# LOC100777060 leucine--tRNA ligase in Glycine max

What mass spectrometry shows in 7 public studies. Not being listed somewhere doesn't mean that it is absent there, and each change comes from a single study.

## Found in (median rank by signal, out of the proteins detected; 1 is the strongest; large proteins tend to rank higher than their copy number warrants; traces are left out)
root; rank 390 of 5500 (1 study)
tofu; rank 590 of 1300 (1 study)
alternative protein food; rank 1200 of 4300 (1 study)
miso (microbial community with Glycine max); rank 650 of 1200 (1 study)
radicle; rank 1400 of 3100 (1 study)
leaf; rank 1800 of 4500 (2 studies, 880 to 2700)
seed; rank 2300 of 3500 (1 study)